Cupriavidus metallidurans ABC-type transporter, periplasmic component possible urea/short-chain amide ABC transporter up with Au (Rmet_1640)

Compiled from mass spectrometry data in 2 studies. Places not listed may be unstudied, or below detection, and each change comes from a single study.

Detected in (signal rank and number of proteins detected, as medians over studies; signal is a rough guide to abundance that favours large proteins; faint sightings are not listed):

• cultured cells  no. 930 of 1900 (2 studies, 520 to 1300)

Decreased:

• copper ions (3 days) vs untreated [Cupriavidus metallidurans CH34 cells in mineral water]: 2.5x (n=3)
• copper ions (4 days) vs untreated [Cupriavidus metallidurans CH34 cells in mineral water]: 5.7x (n=3)